## ATP8B3 – Phospholipid-transporting ATPase IK, Homo sapiens [O60423]

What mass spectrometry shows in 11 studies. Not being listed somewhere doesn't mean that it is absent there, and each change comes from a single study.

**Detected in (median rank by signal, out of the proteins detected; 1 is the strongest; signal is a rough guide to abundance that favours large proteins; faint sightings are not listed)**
• heart left ventricle; rank 1900 of 5300 (2 studies, 690 to 3200)
• sperm; rank 2400 of 5000 (3 studies, 1500 to 2600)
• exocrine pancreas parenchyma; rank 3000 of 5900 (1 study)
• pancreatic stroma; rank 3500 of 5300 (1 study)
• N/TERT-1 keratinocytes; rank 4200 of 6900 (1 study)
• valve interstitial cells; rank 4500 of 7600 (1 study)
• fibroblasts (Homo sapiens with Murine respirovirus); rank 4600 of 7300 (1 study)
• fibroblasts; rank 4600 of 7300 (1 study)
• HEK293T cells; rank 5000 of 7300 (1 study)

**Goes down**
• neoplastic parenchyma vs histologically healthy acinar parenchyma — microdissected parenchymal regions of pancreas from pancreatic ductal adenocarcinoma patients — 2.7x (n=9)
• ATPAF1, ATPAF2 and FMC1 triple knockout vs wild type — mitoplasts from human HEK293 cells — 1.8x (n=2)